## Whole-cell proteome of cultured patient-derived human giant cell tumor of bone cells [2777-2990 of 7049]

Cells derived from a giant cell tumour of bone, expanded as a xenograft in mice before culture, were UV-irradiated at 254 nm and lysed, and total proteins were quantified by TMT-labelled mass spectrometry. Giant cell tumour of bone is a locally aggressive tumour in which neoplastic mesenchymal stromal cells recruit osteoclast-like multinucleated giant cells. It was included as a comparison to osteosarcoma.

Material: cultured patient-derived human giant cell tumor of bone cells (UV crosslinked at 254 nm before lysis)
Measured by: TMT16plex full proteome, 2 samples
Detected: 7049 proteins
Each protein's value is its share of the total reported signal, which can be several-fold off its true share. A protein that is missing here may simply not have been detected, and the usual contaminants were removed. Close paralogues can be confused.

2777. INTS11, Integrator complex subunit 11 [88 ppm]
2778. SORD, Sorbitol dehydrogenase [88 ppm]
2779. STAMBP, STAM-binding protein [88 ppm]
2780. COPS7B, COP9 signalosome complex subunit 7b [88 ppm]
2781. MRPL13, Large ribosomal subunit protein uL13m [88 ppm]
2782. KNOP1, Lysine-rich nucleolar protein 1 [88 ppm]
2783. SDE2, Splicing regulator SDE2 [88 ppm]
2784. VPS28, Vacuolar protein sorting-associated protein 28 homolog [88 ppm]
2785. HECTD3, E3 ubiquitin-protein ligase HECTD3 [87 ppm]
2786. DHRS7B, Dehydrogenase/reductase SDR family member 7B [87 ppm]
2787. SLC43A3, Solute carrier family 43 member 3 [87 ppm]
2788. CDK9, Cyclin-dependent kinase 9 [87 ppm]
2789. TELO2, Telomere length regulation protein TEL2 homolog [87 ppm]
2790. NDUFB5, NADH dehydrogenase [ubiquinone] 1 beta subcomplex subunit 5, mitochondrial [87 ppm]
2791. KIAA0319L, Dyslexia-associated protein KIAA0319-like protein [87 ppm]
2792. TNS2, Tensin-2 [87 ppm]
2793. CACNA2D1, Voltage-dependent calcium channel subunit alpha-2/delta-1 [87 ppm]
2794. MSTO1, Protein misato homolog 1 [87 ppm]
2795. CKAP2, Cytoskeleton-associated protein 2 [87 ppm]
2796. C19orf53, Leydig cell tumor 10 kDa protein homolog [87 ppm]
2797. DRG2, Developmentally-regulated GTP-binding protein 2 [87 ppm]
2798. ACSL1, Long-chain-fatty-acid--CoA ligase 1 [87 ppm]
2799. SOD1, Superoxide dismutase [Cu-Zn] [87 ppm]
2800. SEC13, Protein SEC13 homolog [87 ppm]
2801. DAD1, Dolichyl-diphosphooligosaccharide--protein glycosyltransferase subunit DAD1 [87 ppm]
2802. TTC19, Tetratricopeptide repeat protein 19, mitochondrial [87 ppm]
2803. DHRS7, Dehydrogenase/reductase SDR family member 7 [87 ppm]
2804. SLC2A1, Solute carrier family 2, facilitated glucose transporter member 1 [87 ppm]
2805. PPP1R9B, Neurabin-2 [87 ppm]
2806. CYCS, Cytochrome c [86 ppm]
2807. KIF20A, Kinesin-like protein KIF20A [86 ppm]
2808. DHX33, ATP-dependent RNA helicase DHX33 [86 ppm]
2809. MINPP1, Multiple inositol polyphosphate phosphatase 1 [86 ppm]
2810. NOL10, Nucleolar protein 10 [86 ppm]
2811. PSMD9, 26S proteasome non-ATPase regulatory subunit 9 [86 ppm]
2812. TGFBRAP1, Transforming growth factor-beta receptor-associated protein 1 [86 ppm]
2813. DERA, Deoxyribose-phosphate aldolase [86 ppm]
2814. SRFBP1, Serum response factor-binding protein 1 [86 ppm]
2815. PPIC, Peptidyl-prolyl cis-trans isomerase C [86 ppm]
2816. METTL13, eEF1A lysine and N-terminal methyltransferase [86 ppm]
2817. UBASH3B, Ubiquitin-associated and SH3 domain-containing protein B [86 ppm]
2818. AAK1, AP2-associated protein kinase 1 [86 ppm]
2819. MIPEP, Mitochondrial intermediate peptidase [86 ppm]
2820. ERCC1, DNA excision repair protein ERCC-1 [86 ppm]
2821. PPP6R1, Serine/threonine-protein phosphatase 6 regulatory subunit 1 [86 ppm]
2822. PPP1R12C, Protein phosphatase 1 regulatory subunit 12C [86 ppm]
2823. BROX, BRO1 domain-containing protein BROX [86 ppm]
2824. ZNHIT6, Box C/D snoRNA protein 1 [86 ppm]
2825. MRPS5, Small ribosomal subunit protein uS5m [86 ppm]
2826. GGCX, Vitamin K-dependent gamma-carboxylase [86 ppm]
2827. DHCR24, Delta(24)-sterol reductase [86 ppm]
2828. AKAP1, A-kinase anchor protein 1, mitochondrial [86 ppm]
2829. PRPSAP2, Phosphoribosyl pyrophosphate synthase-associated protein 2 [86 ppm]
2830. MRPL46, Large ribosomal subunit protein mL46 [86 ppm]
2831. MRC2, C-type mannose receptor 2 [86 ppm]
2832. TRAPPC5, Trafficking protein particle complex subunit 5 [85 ppm]
2833. AP3M1, AP-3 complex subunit mu-1 [85 ppm]
2834. KNSTRN, Small kinetochore-associated protein [85 ppm]
2835. GRHPR, Glyoxylate reductase/hydroxypyruvate reductase [85 ppm]
2836. WTAP, Pre-mRNA-splicing regulator WTAP [85 ppm]
2837. PPCS, Phosphopantothenate--cysteine ligase [85 ppm]
2838. DHODH, Dihydroorotate dehydrogenase (quinone), mitochondrial [85 ppm]
2839. TP53RK, EKC/KEOPS complex subunit TP53RK [85 ppm]
2840. TANC1, Protein TANC1 [85 ppm]
2841. POLR2C, DNA-directed RNA polymerase II subunit RPB3 [85 ppm]
2842. XIAP, E3 ubiquitin-protein ligase XIAP [85 ppm]
2843. HSPA4L, Heat shock 70 kDa protein 4L [85 ppm]
2844. RANBP9, Ran-binding protein 9 [85 ppm]
2845. BIRC2, Baculoviral IAP repeat-containing protein 2 [85 ppm]
2846. NECAP2, Adaptin ear-binding coat-associated protein 2 [85 ppm]
2847. ABLIM1, Actin-binding LIM protein 1 [85 ppm]
2848. GPX8, Probable glutathione peroxidase 8 [85 ppm]
2849. GTF3C5, General transcription factor 3C polypeptide 5 [85 ppm]
2850. CAPZA1, F-actin-capping protein subunit alpha-1 [85 ppm]
2851. LEMD2, LEM domain-containing protein 2 [85 ppm]
2852. ARF3, ADP-ribosylation factor 3 [85 ppm]
2853. DLG5, Disks large homolog 5 [85 ppm]
2854. DHRS4, Dehydrogenase/reductase SDR family member 4 [85 ppm]
2855. COG5, Conserved oligomeric Golgi complex subunit 5 [85 ppm]
2856. NPC1, NPC intracellular cholesterol transporter 1 [85 ppm]
2857. GSPT2, Eukaryotic peptide chain release factor GTP-binding subunit ERF3B [85 ppm]
2858. EMSY, BRCA2-interacting transcriptional repressor EMSY [85 ppm]
2859. ZNF207, BUB3-interacting and GLEBS motif-containing protein ZNF207 [84 ppm]
2860. VARS2, Valine--tRNA ligase, mitochondrial [84 ppm]
2861. NT5C, 5'(3')-deoxyribonucleotidase, cytosolic type [84 ppm]
2862. CTNNAL1, Alpha-catulin [84 ppm]
2863. POLA2, DNA polymerase alpha subunit B [84 ppm]
2864. ATL2, Atlastin-2 [84 ppm]
2865. TBCC, Tubulin-specific chaperone C [84 ppm]
2866. SNX3, Sorting nexin-3 [84 ppm]
2867. ERGIC2, Endoplasmic reticulum-Golgi intermediate compartment protein 2 [84 ppm]
2868. PRPF18, Pre-mRNA-splicing factor 18 [84 ppm]
2869. IDH2, Isocitrate dehydrogenase [NADP], mitochondrial [84 ppm]
2870. PICALM, Phosphatidylinositol-binding clathrin assembly protein [84 ppm]
2871. FNBP4, Formin-binding protein 4 [84 ppm]
2872. TASOR2, Protein TASOR 2 [84 ppm]
2873. USP13, Ubiquitin carboxyl-terminal hydrolase 13 [84 ppm]
2874. GTF3C3, General transcription factor 3C polypeptide 3 [84 ppm]
2875. NPTN, Neuroplastin [84 ppm]
2876. GMPPA, Mannose-1-phosphate guanylyltransferase regulatory subunit alpha [84 ppm]
2877. CPPED1, Serine/threonine-protein phosphatase CPPED1 [84 ppm]
2878. STAG1, Cohesin subunit SA-1 [83 ppm]
2879. VPS33A, Vacuolar protein sorting-associated protein 33A [83 ppm]
2880. SHOC2, Leucine-rich repeat protein SHOC-2 [83 ppm]
2881. PARP9, Protein mono-ADP-ribosyltransferase PARP9 [83 ppm]
2882. ARHGEF28, Rho guanine nucleotide exchange factor 28 [83 ppm]
2883. EML3, Echinoderm microtubule associated protein like 3, isoform CRA_e [83 ppm]
2884. TBC1D22A, TBC1 domain family member 22A [83 ppm]
2885. S100A6, Protein S100-A6 [83 ppm]
2886. NDUFB6, NADH dehydrogenase [ubiquinone] 1 beta subcomplex subunit 6 [83 ppm]
2887. MAPK14, Mitogen-activated protein kinase 14 [83 ppm]
2888. MTMR6, Phosphatidylinositol-3,5-bisphosphate 3-phosphatase MTMR6 [83 ppm]
2889. SNAPC4, snRNA-activating protein complex subunit 4 [83 ppm]
2890. GALNT1, Polypeptide N-acetylgalactosaminyltransferase 1 [83 ppm]
2891. LSM12, Protein LSM12 [83 ppm]
2892. NCBP3, Nuclear cap-binding protein subunit 3 [83 ppm]
2893. LYPLA1, Acyl-protein thioesterase 1 [83 ppm]
2894. TIGAR, Fructose-2,6-bisphosphatase TIGAR [83 ppm]
2895. SEC62, Translocation protein SEC62 [83 ppm]
2896. STAM, Signal transducing adapter molecule 1 [83 ppm]
2897. ENY2, Transcription and mRNA export factor ENY2 [83 ppm]
2898. RRAS, Ras-related protein R-Ras [83 ppm]
2899. ATP2C1, Calcium-transporting ATPase [83 ppm]
2900. QKI, KH domain-containing RNA-binding protein QKI [82 ppm]
2901. DDX31, Probable ATP-dependent RNA helicase DDX31 [82 ppm]
2902. ARB2A, Cotranscriptional regulator ARB2A [82 ppm]
2903. PHLDB2, Pleckstrin homology-like domain family B member 2 [82 ppm]
2904. BUB1B, Mitotic checkpoint serine/threonine-protein kinase BUB1 beta [82 ppm]
2905. POGLUT3, Protein O-glucosyltransferase 3 [82 ppm]
2906. DCTN4, Dynactin subunit 4 [82 ppm]
2907. CHD2, Chromodomain-helicase-DNA-binding protein 2 [82 ppm]
2908. A0A0B4J2E5, Protein LOC102724159 [82 ppm]
2909. GTF3C2, General transcription factor 3C polypeptide 2 [82 ppm]
2910. FOCAD, Focadhesin [82 ppm]
2911. ADAM9, Disintegrin and metalloproteinase domain-containing protein 9 [82 ppm]
2912. ATP6V1D, V-type proton ATPase subunit D [82 ppm]
2913. GRK2, Beta-adrenergic receptor kinase 1 [82 ppm]
2914. KCTD12, BTB/POZ domain-containing protein KCTD12 [82 ppm]
2915. CD274, Programmed cell death 1 ligand 1 [82 ppm]
2916. AMPH, Amphiphysin [82 ppm]
2917. MRPS18B, Small ribosomal subunit protein mS40 [82 ppm]
2918. REEP5, Receptor expression-enhancing protein 5 [82 ppm]
2919. MAPRE2, Microtubule-associated protein RP/EB family member 2 [81 ppm]
2920. MTERF3, Transcription termination factor 3, mitochondrial [81 ppm]
2921. KATNB1, Katanin p80 WD40 repeat-containing subunit B1 [81 ppm]
2922. PIK3R4, Phosphoinositide 3-kinase regulatory subunit 4 [81 ppm]
2923. BECN1, Beclin-1 [81 ppm]
2924. ERRFI1, ERBB receptor feedback inhibitor 1 [81 ppm]
2925. MTMR9, Myotubularin-related protein 9 [81 ppm]
2926. DNAAF5, Dynein axonemal assembly factor 5 [81 ppm]
2927. RPLP2, Large ribosomal subunit protein P2 [81 ppm]
2928. ARID1B, AT-rich interactive domain-containing protein 1B [81 ppm]
2929. ADGRE5, Adhesion G protein-coupled receptor E5 [81 ppm]
2930. NOL8, Nucleolar protein 8 [81 ppm]
2931. MRPS14, Small ribosomal subunit protein uS14m [81 ppm]
2932. HEATR3, HEAT repeat-containing protein 3 [81 ppm]
2933. MRPL22, 39S ribosomal protein L22, mitochondrial [81 ppm]
2934. PTPRK, Receptor-type tyrosine-protein phosphatase kappa [81 ppm]
2935. SF3B4, Splicing factor 3B subunit 4 [81 ppm]
2936. CRYBG3, Very large A-kinase anchor protein [81 ppm]
2937. TAOK1, Serine/threonine-protein kinase TAO1 [81 ppm]
2938. CRAT, Carnitine O-acetyltransferase [81 ppm]
2939. APAF1, Apoptotic protease-activating factor 1 [81 ppm]
2940. EEFSEC, Selenocysteine-specific elongation factor [81 ppm]
2941. TTK, Dual specificity protein kinase TTK [80 ppm]
2942. CT45A10, Cancer/testis antigen family 45 member A10 [80 ppm]
2943. CHCHD3, MICOS complex subunit [80 ppm]
2944. EHMT2, Histone-lysine N-methyltransferase EHMT2 [80 ppm]
2945. BRAT1, Integrator complex assembly factor BRAT1 [80 ppm]
2946. PPHLN1, Periphilin-1 [80 ppm]
2947. BLVRB, Flavin reductase (NADPH) [80 ppm]
2948. FAHD2A, Oxaloacetate tautomerase FAHD2A, mitochondrial [80 ppm]
2949. MGAT1, Alpha-1,3-mannosyl-glycoprotein 2-beta-N-acetylglucosaminyltransferase [80 ppm]
2950. PPT1, Palmitoyl-protein thioesterase 1 [80 ppm]
2951. SCCPDH, Saccharopine dehydrogenase-like oxidoreductase [80 ppm]
2952. F5H5P2, 2-oxoisovalerate dehydrogenase subunit alpha [80 ppm]
2953. SPTLC1, Serine palmitoyltransferase 1 [80 ppm]
2954. NOL9, Polynucleotide 5'-hydroxyl-kinase NOL9 [80 ppm]
2955. NMT2, Glycylpeptide N-tetradecanoyltransferase 2 [80 ppm]
2956. KIF3A, Kinesin-like protein [80 ppm]
2957. CAMK2G, Calcium/calmodulin-dependent protein kinase type II subunit gamma [80 ppm]
2958. SLX9, Ribosome biogenesis protein SLX9 homolog [80 ppm]
2959. VPS29, Vacuolar protein sorting-associated protein 29 [79 ppm]
2960. LAMP1, Lysosome-associated membrane glycoprotein 1 [79 ppm]
2961. PHAX, Phosphorylated adapter RNA export protein [79 ppm]
2962. NTPCR, Cancer-related nucleoside-triphosphatase [79 ppm]
2963. PCYT2, Ethanolamine-phosphate cytidylyltransferase [79 ppm]
2964. WDR26, WD repeat-containing protein 26 [79 ppm]
2965. FBXO7, F-box only protein 7 [79 ppm]
2966. EFHD2, EF-hand domain-containing protein D2 [79 ppm]
2967. ADPGK, ADP-dependent glucokinase [79 ppm]
2968. DCUN1D5, DCN1-like protein 5 [79 ppm]
2969. SLC7A11, Cystine/glutamate transporter [79 ppm]
2970. THG1L, Probable tRNA(His) guanylyltransferase [79 ppm]
2971. GLB1, Beta-galactosidase [79 ppm]
2972. IPO11, Importin-11 [79 ppm]
2973. GNA13, Guanine nucleotide-binding protein subunit alpha-13 [79 ppm]
2974. DR1, Protein Dr1 [79 ppm]
2975. PRNP, Major prion protein [79 ppm]
2976. RABL6, Rab-like protein 6 [79 ppm]
2977. TXN, Thioredoxin [79 ppm]
2978. CLPTM1L, Cisplatin resistance related protein CRR9p, isoform CRA_c [79 ppm]
2979. NR3C1, Glucocorticoid receptor [79 ppm]
2980. CHML, Rab proteins geranylgeranyltransferase component A 2 [79 ppm]
2981. LYRM7, Complex III assembly factor LYRM7 [79 ppm]
2982. MED17, Mediator of RNA polymerase II transcription subunit 17 [79 ppm]
2983. TRUB1, Pseudouridylate synthase TRUB1 [79 ppm]
2984. RAB3B, Ras-related protein Rab-3B [79 ppm]
2985. TBL1XR1, F-box-like/WD repeat-containing protein TBL1XR1 [78 ppm]
2986. SDF2, Stromal cell-derived factor 2 [78 ppm]
2987. HACL1, 2-hydroxyacyl-CoA lyase 1 [78 ppm]
2988. TERF2IP, Telomeric repeat-binding factor 2-interacting protein 1 [78 ppm]
2989. DYNC2H1, Cytoplasmic dynein 2 heavy chain 1 [78 ppm]
2990. DERL2, Derlin-2 [78 ppm]